# Staphylococcus aureus azoR (FMN-dependent NADH:quinone oxidoreductase) [Q2G1F2]

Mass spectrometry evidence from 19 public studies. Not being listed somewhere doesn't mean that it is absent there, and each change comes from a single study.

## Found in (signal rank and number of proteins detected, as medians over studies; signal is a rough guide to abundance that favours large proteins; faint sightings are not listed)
* cultured cells: rank 510 of 1500 (16 studies, middle half 430 to 590)

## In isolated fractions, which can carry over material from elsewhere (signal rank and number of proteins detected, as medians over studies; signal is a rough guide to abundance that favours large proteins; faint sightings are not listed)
* cultured cells, culture medium: rank 400 of 1400 (1 study)

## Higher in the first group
* nanopillar surface NW-850-5 vs smooth titanium control surface [Staphylococcus aureus Newman cells recovered from titanium discs after 24 h]: 1.8-fold (n=3)
* 3.13 µM I16 vs DMSO, exponential phase [Staphylococcus aureus NCTC 8325 cultures in exponential growth phase]: 1.6-fold (n=3)
* 3.13 µM I16 vs DMSO, stationary phase [Staphylococcus aureus NCTC 8325 cultures in stationary growth phase]: 2-fold (n=3)
* 6 µM L15 (5 h) vs DMSO [Staphylococcus aureus USA300 Lac (JE2) cells]: 1.6-fold (n=4)
* 16 h vs 3 h of growth [cells of Staphylococcus aureus USA300 LAC grown in TSB]: 2.2-fold (n=4)
* 16 h vs 3 h of growth [secreted proteins from Staphylococcus aureus USA300 LAC cultures grown in TSB]: 1.7-fold (n=4)
* growth on bovine serum vs growth on BHI [Staphylococcus aureus JE2 (MRSA) cultures grown on agar]: 1.7-fold (n=5)

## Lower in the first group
* pooled human serum (2 h) vs RPMI 1640 medium (2 h) [Staphylococcus aureus strain BPH2760 cultured cells]: 1.6-fold (n=6)
* Stk1 (pknB) disruption vs control sdrE disruption [Staphylococcus aureus USA300 JE2 transposon mutants grown overnight in Todd Hewitt broth]: 3.4-fold (n=4)
* stp deletion vs wild type [Staphylococcus aureus cultures exposed to acidic DMEM]: 1.7-fold (n=4)
* crizotinib (0.5x MIC, 2 h) vs untreated [S. aureus Newman cultured in TSB]: 2.1-fold (n=3)
* A549 cell infection environment vs TSB medium [ciprofloxacin-resistant Staphylococcus aureus (strain NCTC 8325 background)]: 2.4-fold (n=3)
* A549 cell infection environment vs TSB medium [ciprofloxacin-sensitive Staphylococcus aureus (strain NCTC 8325 background)]: 1.8-fold (n=3)
* monensin-resistant mutant 1 vs susceptible parent strain [Staphylococcus aureus USA300 JE2 strains grown in Mueller-Hinton broth]: 1.5-fold (n=2)
* monensin-resistant mutant 3 vs susceptible parent strain [Staphylococcus aureus USA300 JE2 strains grown in Mueller-Hinton broth]: 1.7-fold (n=2)

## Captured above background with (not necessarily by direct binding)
* ABP2 probe (5 uM) vs DMSO [activity-based probe pull-downs from Staphylococcus aureus cells]: 2.4-fold (n=3)
* ABP3 probe (5 uM) vs DMSO [activity-based probe pull-downs from Staphylococcus aureus cells]: 2-fold (n=3)
* ABP4 probe (2 uM) vs DMSO [activity-based probe pull-downs from Staphylococcus aureus cells]: 2.6-fold (n=3)
* ABP4 probe (5 uM) vs DMSO [activity-based probe pull-downs from Staphylococcus aureus cells]: 3.3-fold (n=3)
* 6 µM L15 probe vs DMSO [Staphylococcus aureus USA300 Lac (JE2) cells, UV-irradiated, biotin-clicked and streptavidin-enriched]: 3.1-fold (n=4)